## Shcbp1 SHC SH2 domain-binding protein 1, Mus musculus

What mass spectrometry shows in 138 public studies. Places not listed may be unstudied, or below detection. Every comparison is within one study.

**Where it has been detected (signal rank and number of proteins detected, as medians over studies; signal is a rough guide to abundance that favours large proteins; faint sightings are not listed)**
* B cells [#880 of 7500 (1 study)]
* MII oocytes [#1100 of 5200 (3 studies, 920 to 1300)]
* γδT17 cells [#1200 of 6100 (1 study)]
* late 1-cell embryo [#1200 of 5200 (2 studies, 1200 to 1300)]
* blood myeloid cells [#1400 of 6000 (1 study)]
* ML-1 cells [#1500 of 7000 (1 study)]
* late 2-cell embryo [#1400 of 5200 (2 studies)]
* 4-cell embryo [#1300 of 3600 (2 studies, 1200 to 1400)]
* MH22a cells [#1700 of 6300 (1 study)]
* oocytes [#1300 of 3600 (3 studies, 490 to 1500)]
* bone marrow pro/pre-B cells [#1500 of 4200 (1 study)]
* 8-cell embryo [#1500 of 3900 (2 studies, 1400 to 1700)]
* 1-cell embryo [#1200 of 2500 (1 study)]
* 2-cell embryo [#1200 of 2200 (1 study)]
* activated splenocytes [#1800 of 5000 (1 study)]
* CD8+ T cells [#2100 of 6800 (10 studies, middle half 1800 to 2600)]
* cytotoxic T cells [#2100 of 6600 (5 studies, 1700 to 2400)]
* E0771 cells [#2000 of 6000 (1 study)]
* spermatocytes [#2200 of 7000 (1 study)]
* MutuDC cells [#2100 of 6400 (1 study)]
* lymph node T cells [#2200 of 7000 (1 study)]
* pre-B cells [#1500 of 3100 (1 study)]
* pluripotent stem cells [#2400 of 7000 (1 study)]
* full-grown oocytes [#1600 of 3200 (2 studies, 1400 to 1900)]
* Th2 cells [#2500 of 7200 (2 studies, 1200 to 3700)]
* T-cell blasts [#1900 of 4100 (1 study)]
* morula [#2000 of 4300 (2 studies, 1900 to 2100)]
* B16-F10 cells [#2700 of 7400 (1 study)]
* bone marrow neutrophils [#2000 of 3800 (2 studies, 1900 to 2000)]
* blastocyst [#2300 of 5100 (2 studies, 1800 to 2800)]
* pancreatic cancer organoids [#2400 of 5100 (1 study)]
* Ba/F3 cells [#2500 of 5300 (2 studies, 2100 to 2800)]
* mIMCD3 cells [#2600 of 5400 (1 study)]
* N9 microglia [#2800 of 6300 (1 study)]
* bone marrow-derived macrophages [#2900 of 6300 (3 studies, 2700 to 3400)]
* blood progenitor cells [#3300 of 8300 (1 study)]
* Th17 cells [#2900 of 6000 (1 study)]
* embryonic stem cells [#2800 of 5500 (14 studies, middle half 2400 to 3300)]
* lung adenocarcinoma cells [#2800 of 5500 (1 study)]
* CD4+ T cells [#3100 of 6600 (4 studies, 1800 to 3400)]
* NIH-3T3 cells [#3000 of 6200 (2 studies, 2800 to 3200)]
* T cells [#3200 of 6800 (2 studies, 2400 to 3900)]
* embryonic fibroblasts [#3200 of 6900 (10 studies, middle half 2800 to 4000)]
* NSC-34 cells [#3100 of 6300 (1 study)]
* Hepa 1-6 cells [#3600 of 7800 (1 study)]
* J774A.1 cells [#3200 of 5900 (1 study)]
* Neuro-2a cells [#3500 of 7200 (2 studies, 2700 to 4300)]
* thymus [#3700 of 7900 (2 studies, 3500 to 3900)]
* colon epithelial cells [#3300 of 6200 (2 studies, 1500 to 5200)]
* CLU177 cells [#2700 of 4100 (1 study)]
* muscle stem cells [#3600 of 6900 (1 study)]
* spermatogonia [#3700 of 7300 (1 study)]
* C2C12 cells [#3800 of 7200 (1 study)]
* bone marrow monocytes [#2900 of 4200 (1 study)]
* anterior presomitic mesoderm [#3900 of 7500 (1 study)]
* posterior presomitic mesoderm [#4000 of 7400 (1 study)]
* LLC cells [#3400 of 5500 (1 study)]
* somites [#4000 of 7500 (1 study)]
* pancreatic cancer cells [#4000 of 7100 (1 study)]
* MEF cells [#3500 of 5100 (1 study)]
* RAW264.7 cells [#3600 of 5300 (3 studies, 2800 to 3600)]
* BMA3.1A7 cells [#3700 of 5500 (1 study)]
* forearm bone [#4000 of 6400 (1 study)]
* mini-oocytes [#3800 of 6000 (1 study)]
* pelvis [#3900 of 6100 (1 study)]
* round spermatids [#4200 of 7000 (1 study)]
* IMG microglial cells [#4400 of 7700 (2 studies, 3800 to 5100)]
* immortalized bone marrow-derived macrophages [#3800 of 5600 (2 studies, 3300 to 4200)]
* small cell lung cancer cells [#3900 of 5700 (1 study)]
* AML cells [#3900 of 5600 (1 study)]
* spleen [#4800 of 8300 (3 studies, 4500 to 5700)]
* femur [#4200 of 6200 (1 study)]
* bone marrow inflammatory monocytes [#4500 of 6700 (1 study)]
* bone marrow [#4900 of 7600 (2 studies, 4000 to 5800)]
* spinal cord stem cell cultures [#5200 of 7700 (1 study)]
* testis [#5900 of 9600 (2 studies, 5000 to 6700)]

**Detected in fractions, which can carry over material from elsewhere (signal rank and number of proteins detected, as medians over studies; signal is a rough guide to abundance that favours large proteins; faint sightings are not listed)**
* 4T1 cells, big extracellular vesicles [#130 of 620 (1 study)]
* mesothelial cells, cytosol [#470 of 4200 (1 study)]
* mesothelial cells, membranes [#1700 of 6000 (1 study)]

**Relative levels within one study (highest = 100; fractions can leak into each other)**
* MII oocytes 100, late 1-cell embryo 76, late 2-cell embryo 67, 8-cell embryo 62, down to morula 40
* fractions of 4T1 cells: blebbisomes 100, 2800 g pellet 14, motile vesicles 13, large extracellular vesicles 13, down to small extracellular vesicles 8

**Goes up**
* CD19+ B cells sorted from lymph nodes of adult C57BL/6 mice; LPS and IL-4 (24 h) vs naive: quantified only in LPS + IL-4 (n=3)
* B cells purified from lymph nodes of adult C57BL/6 mice; anti-CD40 (40 h) vs naive: quantified only in CD40 (n=3)
* B cells purified from lymph nodes of adult C57BL/6 mice; anti-CD40 + IL-4 (40 h) vs naive: quantified only in CD40 + IL-4 (n=3)
* B cells purified from lymph nodes of adult C57BL/6 mice; anti-IgM (40 h) vs naive: quantified only in IgM (n=3)
* B cells purified from lymph nodes of adult C57BL/6 mice; anti-IgM + anti-CD40 (40 h) vs naive: quantified only in IgM + CD40 (n=3); this study has 2 more such comparisons
* mouse embryonic stem cells (E14TG2a) differentiated towards epiblast-like cells; 24 h of epiblast-like cell induction vs untreated: 2.4x (n=4)
* mouse E14Tg2a embryonic stem cells; 2iL to serum/LIF for 1 day vs 2iL: 1.7x (n=3)
* mouse E14Tg2a embryonic stem cells; 2iL to serum/LIF for 3 days vs 2iL: 1.6x (n=3)
* mouse E14Tg2a embryonic stem cells; 2iL to serum/LIF for 7 days vs 2iL: 1.7x (n=3)
* mouse embryonic stem cell lines cultured in 2i medium without feeders; NOD vs B6 strain background: 1.3x (n=9)
* neutrophils differentiated from mouse Hoxb8 cells for 4 days vs mouse Hoxb8 cell-derived progenitors, before differentiation; day 4 neutrophils vs day 0 progenitors, control cells: 2.2x (n=3)
* mouse MBEC4 brain microvascular endothelial cells; low arginine vs normal arginine medium, both with DMSO: 1.6x (n=3)
* oocytes isolated from mouse ovaries; postnatal day 10 vs day 5: 2.9x (n=6)
* oocytes isolated from mouse ovaries; postnatal day 15 vs day 10: 4.4x (n=6)
* sorted male germ cells from mouse testis; round spermatids vs late diplotene spermatocytes: 3.4x (n=3)

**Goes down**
* splenic B cells from Cd23-cre mice activated for 24 h on CD40L-expressing feeder cells with IL-4; Eif4a1 knockout vs wild type: 7.2x (n=3)
* splenic follicular B cells from mice, sorted and activated in culture with anti-IgM and IL-4 for 24 h; Myc knockout vs control: quantified only in Control (n=3)
* mouse Ba/F3 cells expressing FLT3-ITD with the insertion in the juxtamembrane domain; quizartinib (24 h) vs untreated: 1.7x (n=4)
* blastocysts from C57BL/6J female x PWK/PhJ male mice, cultured in vitro from 8-cell embryos vs full-grown oocytes of C57BL/6J female mice; blastocyst vs full-grown oocyte: 5.7x (n=2)
* primary CD4+ T cells from mice transduced with an empty vector; CD3/CD28 activation for 24 h vs non-stimulated, empty vector: 1.6x (n=4)
* primary CD4+ T cells from mice transduced with an empty vector; CD3/CD28 activation for 48 h vs non-stimulated, empty vector: 1.8x (n=4)
* mouse embryonic fibroblasts and early iPSC colonies during reprogramming with Yamanaka factors; CYLD-deficient vs wild-type, day 3 of reprogramming: 1.7x (n=3)
* immortalized mouse embryonic fibroblasts; Clpp knockout vs control, both with non-targeting siRNA: 1.5x (n=3)
* immortalized mouse embryonic fibroblasts; Clpp knockout plus Lonp1 knockdown vs control: 1.8x (n=3)
* mouse EPP2 pancreatic cancer cells with doxycycline-induced Cas9; Ctu1 knockout vs control, both with 50 nM rapamycin: 1.5x (n=5)
* mouse EPP2 pancreatic cancer cells with doxycycline-induced Cas9; 50 nM rapamycin (40 h) vs DMSO in Ctu1 knockout cells: 1.9x (n=5)
* mouse EPP2 pancreatic cancer cells with doxycycline-induced Cas9; 50 nM rapamycin (40 h) vs DMSO in Elp3 knockout cells: 1.8x (n=5)
* mouse embryonic stem cell-derived gastruloids; 96 h vs 0 h: 1.6x (n=3)
* mouse embryonic stem cell-derived gastruloids; 120 h vs 0 h: 1.6x (n=3)
* mouse Hepa1-6 hepatoma cells; 6-AN/Cys@ZIF-8 (24 h) vs untreated: 1.9x (n=4)
* immortalized bone-marrow-derived macrophages from mice; Pam3CSK4 priming then transfected Kdo2-lipid A vs untreated: 5.2x (n=3)
* J774.2 mouse macrophage cells; Mycobacterium tuberculosis infection (MOI 5, 24 h) vs uninfected: 2.7x (n=3)
* cultured primary mouse mast cells; IL-4 vs untreated: 1.8x (n=4)
* cultured primary mouse mast cells; IgE, IL-4 and IL-33 vs untreated: 1.8x (n=4)
* oocyte-like cells (mini-oocytes) induced in culture from mouse embryonic stem cells vs fully grown oocytes collected from ovaries of mice; 4F mini-oocytes (day 21) vs in vivo fully grown oocytes: 4.8x (n=3)
* oocyte-like cells (mini-oocytes) induced in culture from mouse embryonic stem cells vs fully grown oocytes collected from ovaries of mice; 8F mini-oocytes (day 21) vs in vivo fully grown oocytes: 3.9x (n=3)
* mouse oocytes and preimplantation embryos; morula vs 8-cell embryo: 1.6x (n=3)
* RAW264.7-Dox-Cas9 mouse macrophage cells with Cas9 induced by doxycycline; LPS vs untreated, in ROSA control knockout cells: 1.5x (n=3)
* sorted male germ cells from mouse testis; early diplotene vs late pachytene spermatocytes: 2.2x (n=3)
* spleen of C57BL/6J mice; 4 weeks vs 1 week of age: 1.8x (n=10)
* splenic B cells from adult C57BL/6J mice; fluvastatin pre-treatment vs none, both LPS + IL-4 in normal medium: 2x (n=4)
* testes of postnatal day 14 mice; Stra8-Cre Rnu11 (U11 snRNA) knockout vs control: 1.6x (n=3)

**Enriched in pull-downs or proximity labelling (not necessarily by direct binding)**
* anti-FLAG pull-downs from Atg7 knockout mouse embryonic fibroblasts; ATG7(2) pull-down vs empty vector pull-down: quantified only in ATG7(2) bait (n=3)
* nucleic acid affinity pull-downs from lysates of mouse RAW 264.7 macrophages; 5' triphosphate ssRNA vs 5' hydroxyl ssRNA: quantified only in ssRNA-PPP (n=4)

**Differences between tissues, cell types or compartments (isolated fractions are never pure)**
* extracellular vesicles from mouse 4T1 breast cancer cells; MoVes vs small EVs: 1.8x higher (n=3)
* mouse neural stem cells; nucleus vs cytosol: 4.4x lower (n=4)
* Mus musculus T-cell blasts; exosomes vs parental cell lysate: 6.5x lower (n=3)